Title: Splicing factor 1 (Sf1) in Mus musculus (entries 1 to 206 of 413)

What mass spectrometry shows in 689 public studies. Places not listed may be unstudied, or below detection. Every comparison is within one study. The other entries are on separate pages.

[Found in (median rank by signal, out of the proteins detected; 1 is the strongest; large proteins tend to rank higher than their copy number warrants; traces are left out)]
E0771 cells: rank 200 of 6000 (1 study)
mast cells: rank 280 of 6600 (1 study)
BMA3.1A7 cells: rank 340 of 5500 (1 study)
mammary xenograft tumor (Homo sapiens with Mus musculus): rank 440 of 8100 (1 study)
Renca cells: rank 150 of 920 (1 study)
bone marrow inflammatory monocytes: rank 420 of 6700 (1 study)
MutuDC cells: rank 420 of 6400 (1 study)
J774A.1 cells: rank 440 of 5900 (1 study)
CGR8 cells: rank 460 of 6000 (1 study)
spermatogonia: rank 480 of 5900 (2 studies, 360 to 590)
round spermatids: rank 500 of 6100 (2 studies, 420 to 590)
activated B cells: rank 580 of 7800 (2 studies, 540 to 620)
T-cell blasts: rank 430 of 4100 (1 study)
retinal progenitor cells: rank 460 of 4700 (1 study)
CD4+ T cells: rank 540 of 6100 (9 studies, middle half 490 to 570)
preMegE bone marrow progenitors: rank 450 of 4200 (1 study)
spleen T cells: rank 410 of 3300 (1 study)
thymus: rank 640 of 7800 (3 studies, 560 to 1900)
bone marrow pro/pre-B cells: rank 470 of 4200 (1 study)
orthotopic ovarian tumor: rank 220 of 930 (1 study)
blood progenitor cells: rank 660 of 8300 (1 study)
neocortex: rank 530 of 5100 (1 study)
lineage-negative bone marrow cells: rank 470 of 4000 (1 study)
CD8+ T cells: rank 610 of 6500 (15 studies, middle half 510 to 710)
embryonic cerebral cortex: rank 600 of 6200 (2 studies, 510 to 680)
primary neurons: rank 730 of 9200 (1 study)
pre-B cells: rank 420 of 3000 (2 studies, 210 to 630)
small cell lung cancer cells: rank 580 of 5700 (1 study)
spermatocytes: rank 650 of 7000 (1 study)
spleen B cells: rank 600 of 5900 (2 studies, 590 to 610)
Th2 cells: rank 670 of 7200 (2 studies, 550 to 790)
natural killer cells: rank 540 of 4600 (2 studies, 530 to 540)
B cells: rank 630 of 6000 (3 studies, 320 to 1700)
preCFU-E bone marrow progenitors: rank 540 of 4400 (1 study)
cytotoxic T cells: rank 660 of 6600 (5 studies, 420 to 730)
neuroblastoma tumor: rank 740 of 8200 (2 studies, 640 to 840)
cortical neurons (Mus musculus with West Nile virus): rank 570 of 4800 (1 study)
lymph node T cells: rank 690 of 7000 (1 study)
kidney medullary cells: rank 550 of 4200 (1 study)
activated splenocytes: rank 610 of 5000 (1 study)
somites: rank 750 of 7500 (1 study)
T cells: rank 620 of 5100 (4 studies, 480 to 1300)
neural retina: rank 700 of 6200 (2 studies, 600 to 790)
Th17 cells: rank 490 of 3100 (1 study)
head: rank 670 of 5800 (1 study)
LM3 cells: rank 670 of 5800 (1 study)
mammary tumor cells: rank 470 of 2800 (2 studies, 460 to 470)
RIL-175 cells: rank 390 of 1900 (1 study)
primary myoblasts: rank 630 of 5000 (2 studies, 400 to 860)
posterior presomitic mesoderm: rank 770 of 7400 (1 study)
bone marrow monocytes: rank 570 of 4100 (1 study)
ML-1 cells: rank 750 of 7000 (1 study)
iKras PDAC cells: rank 650 of 5100 (1 study)
microglia: rank 710 of 6100 (8 studies, middle half 630 to 1000)
Pfa1 cells: rank 600 of 4100 (1 study)
anterior presomitic mesoderm: rank 820 of 7500 (1 study)
naive CD8+ T cells: rank 660 of 4700 (2 studies, 590 to 720)
IMG microglial cells: rank 850 of 7700 (2 studies, 750 to 950)
spleen: rank 790 of 6300 (12 studies, middle half 740 to 1400)
gastruloids: rank 720 of 5000 (1 study)
LSK hematopoietic stem and progenitor cells: rank 400 of 1500 (1 study)
BV-2 cells: rank 790 of 6000 (5 studies, 220 to 1100)
muscle stem cells: rank 780 of 5900 (2 studies, 350 to 1200)
immortalized bone marrow-derived macrophages: rank 680 of 4400 (5 studies, 310 to 970)
pancreatic cancer organoids: rank 730 of 5100 (1 study)
marginal zone B cells: rank 730 of 4900 (1 study)
splenic marginal zone B cells: rank 730 of 4900 (1 study)
MEF cells: rank 750 of 5100 (1 study)
embryonic stem cells: rank 760 of 5000 (25 studies, middle half 620 to 940)
RAW264.7 cells: rank 750 of 4900 (5 studies, 500 to 910)
pluripotent stem cells: rank 900 of 7000 (1 study)
Hepa 1-6 cells: rank 950 of 7800 (1 study)
Ba/F3 cells: rank 760 of 4900 (3 studies, 660 to 910)
neural progenitor cells: rank 530 of 2400 (3 studies, 390 to 970)
hematopoietic stem cells: rank 430 of 1500 (3 studies, 420 to 740)
embryo head: rank 950 of 7400 (1 study)
splenic CD4+ T cells: rank 460 of 1700 (1 study)
intestinal epithelial cells: rank 950 of 7300 (1 study)
induced regulatory T cells: rank 700 of 3800 (1 study)
MPC3 cells: rank 580 of 2500 (1 study)
NIH-3T3 cells: rank 790 of 4600 (8 studies, middle half 540 to 1000)
spinal cord stem cell cultures: rank 820 of 4900 (1 study)
lung fibroblasts: rank 990 of 7100 (1 study)
naive CD4+ T cells: rank 690 of 3500 (4 studies, 520 to 950)
leukemia stem cells: rank 920 of 6100 (2 studies, 670 to 1200)
renal proximal tubule cells: rank 530 of 2000 (1 study)
abscess interface (Mus musculus with Staphylococcus aureus): rank 550 of 2200 (1 study)
embryonic fibroblasts: rank 820 of 4800 (26 studies, middle half 660 to 1200)
AML cells: rank 900 of 5600 (1 study)
peritoneal exudate cells: rank 830 of 4700 (1 study)
intestinal organoids: rank 820 of 4600 (3 studies, 650 to 930)
tail tendon: rank 600 of 2300 (1 study)
skin fibroblasts: rank 910 of 5400 (1 study)
pancreatic cancer cells: rank 1100 of 7100 (1 study)
dentate gyrus granule cell layer: rank 770 of 3700 (1 study)
C2C12 cells: rank 1100 of 7200 (1 study)
lung tumor: rank 900 of 5000 (2 studies, 550 to 1300)
hematopoietic progenitor cells: rank 1000 of 6600 (1 study)
neural stem cells: rank 770 of 3600 (4 studies, 580 to 960)
hepatoma cells: rank 1200 of 8600 (1 study)
liver endothelial cells: rank 830 of 4100 (1 study)
GT1-7 cells: rank 790 of 3700 (1 study)
CLU177 cells: rank 840 of 4100 (1 study)
Pfa1 embryonic fibroblasts: rank 570 of 1900 (1 study)
dentate gyrus: rank 810 of 3800 (2 studies, 560 to 1100)
cortical GFP-negative cells: rank 830 of 3900 (2 studies, 740 to 910)
blood basophils: rank 800 of 3700 (1 study)
CT26 cells: rank 610 of 2100 (1 study)
blood myeloid cells: rank 1000 of 6000 (1 study)
NCU10K cells: rank 800 of 3600 (1 study)
peritoneal mast cells: rank 920 of 4700 (1 study)
MH22a cells: rank 1100 of 6300 (1 study)
alveolar type 2 cells: rank 850 of 3700 (1 study)
peritoneal macrophages: rank 1200 of 6800 (1 study)
cortical cultures: rank 720 of 2700 (2 studies, 170 to 1300)
NSC-34 cells: rank 1100 of 6300 (1 study)
calvarial osteoblasts: rank 1000 of 4800 (1 study)
EpH4 cells: rank 610 of 1800 (1 study)
fetal liver HSPCs: rank 880 of 3800 (1 study)
mIMCD-3 cells: rank 1000 of 5100 (2 studies, 490 to 1600)
LLC cells: rank 1100 of 5500 (1 study)
osteoclasts: rank 860 of 3400 (1 study)
kidney abscess (Mus musculus with Staphylococcus aureus): rank 670 of 2100 (1 study)
retina: rank 820 of 3100 (15 studies, middle half 670 to 1000)
activated T cells: rank 700 of 2300 (1 study)
blastocyst: rank 970 of 4300 (4 studies, 340 to 1200)
femur: rank 1200 of 6200 (1 study)
fibroblasts: rank 1200 of 6400 (2 studies, 580 to 1800)
cardiac endothelial cells: rank 690 of 2100 (1 study)
Paneth cells (Mus musculus with Salmonella enterica): rank 1000 of 4600 (1 study)
muscle satellite cells: rank 770 of 2700 (1 study)
AML12 cells: rank 970 of 4100 (3 studies, 570 to 1400)
intestine: rank 1300 of 7600 (3 studies, 760 to 2400)
macrophages: rank 1100 of 5500 (2 studies, 1000 to 1200)
rod photoreceptors: rank 500 of 1100 (1 study)
Paneth cells: rank 1100 of 4600 (1 study)
activated CD4+ T cells: rank 1100 of 4600 (2 studies, 960 to 1200)
ovary: rank 1300 of 6900 (2 studies, 900 to 1700)
Neuro-2a cells: rank 1100 of 5200 (4 studies, 570 to 4900)
granulosa cells: rank 900 of 3200 (1 study)
forearm bone: rank 1300 of 6400 (1 study)
spinal cord neural stem cells: rank 1200 of 5400 (1 study)
stomach: rank 1400 of 7700 (3 studies, 1300 to 3600)
cecum: rank 1100 of 4200 (1 study)
lung neutrophils: rank 1000 of 4000 (2 studies, 930 to 1200)
aortic root: rank 810 of 2400 (1 study)
γδT17 cells: rank 1300 of 6100 (1 study)
bone marrow: rank 1100 of 4400 (4 studies, 820 to 2700)
B16-F10 cells: rank 1500 of 7400 (1 study)
dorsal root ganglion macrophages: rank 730 of 1900 (1 study)
reprogrammed hepatocytes: rank 1100 of 3800 (1 study)
cortical neurons: rank 1200 of 5200 (8 studies, middle half 680 to 1700)
monocytic MDSCs: rank 740 of 1900 (1 study)
TtT/GF cells: rank 760 of 2000 (1 study)
bone marrow neutrophils: rank 1100 of 4000 (3 studies, 590 to 1400)
testis: rank 1300 of 5500 (8 studies, middle half 1100 to 1400)
astrocytes: rank 1400 of 6800 (2 studies, 1300 to 1600)
Hoxb8-FL cells: rank 890 of 2600 (1 study)
forebrain excitatory neurons: rank 1200 of 4700 (1 study)
cardiac outflow tract: rank 1400 of 6200 (1 study)
pelvis: rank 1400 of 6100 (1 study)
B16 cells: rank 1300 of 5600 (1 study)
cultured hippocampal neurons: rank 1200 of 4400 (1 study)
kidney glomerulus: rank 1700 of 8800 (1 study)
cochlea: rank 640 of 1300 (1 study)
cultured microglia: rank 1500 of 7000 (1 study)
primary hepatocytes: rank 1300 of 4900 (2 studies, 710 to 1800)
hepatocytes: rank 1300 of 5300 (4 studies, 450 to 2300)
pancreatic epithelial cells: rank 1300 of 5400 (1 study)
glomeruli: rank 1800 of 9700 (1 study)
bone marrow stromal cells: rank 520 of 800 (1 study)
bEnd.3 cells: rank 1300 of 5300 (2 studies, 1000 to 1600)
splenic red pulp macrophages: rank 1500 of 6400 (1 study)
back skin: rank 1100 of 3600 (1 study)
olfactory bulb: rank 1100 of 3600 (3 studies, 450 to 1600)
bone marrow-derived dendritic cells: rank 1100 of 3200 (1 study)
kidney cortex: rank 790 of 1800 (1 study)
cancer-associated fibroblasts: rank 1400 of 5500 (1 study)
oocytes: rank 1100 of 3500 (2 studies, 710 to 1500)
pancreatic islets: rank 1500 of 5900 (5 studies, 960 to 2700)
colon (Mus musculus with Citrobacter rodentium): rank 1300 of 4700 (1 study)
skin: rank 1000 of 2700 (3 studies, 870 to 1300)
glomerular endothelial cells: rank 1200 of 4000 (1 study)
cortical cultures (Mus musculus with Human alphaherpesvirus 1): rank 1200 of 4100 (1 study)
immortalized macrophages: rank 1100 of 3400 (2 studies, 640 to 1700)
colon crypt stem cells: rank 790 of 1600 (1 study)
cerebellum: rank 1300 of 4500 (10 studies, middle half 1200 to 2500)
Hoxb8 progenitor cells: rank 1400 of 4800 (1 study)
N9 microglia: rank 1600 of 6300 (1 study)
forepaw: rank 1200 of 3500 (1 study)
bone marrow-derived macrophages: rank 1300 of 4300 (12 studies, middle half 850 to 1600)
distal colon: rank 1600 of 6000 (1 study)
ileum: rank 1600 of 6100 (1 study)
colon epithelium (Mus musculus with Citrobacter rodentium): rank 1700 of 6300 (1 study)
brain endothelial cells: rank 1400 of 4300 (5 studies, 1000 to 1600)
pancreas: rank 1800 of 7000 (3 studies, 1400 to 3200)
pulmonary artery smooth muscle cells: rank 1000 of 2200 (1 study)
preosteoclasts: rank 1600 of 5600 (1 study)
Hoxb8-derived macrophages: rank 1600 of 5100 (2 studies, 1500 to 1600)
liver-recruited macrophages: rank 1500 of 4600 (1 study)
proximal colon: rank 1700 of 5900 (1 study)
tenocytes: rank 1700 of 6200 (1 study)
spinal cord macrophages: rank 2000 of 8400 (1 study)
lung: rank 1600 of 5400 (18 studies, middle half 1200 to 1800)
KP-1 cells: rank 1300 of 3600 (1 study)
colon absorptive progenitor cells: rank 900 of 1600 (1 study)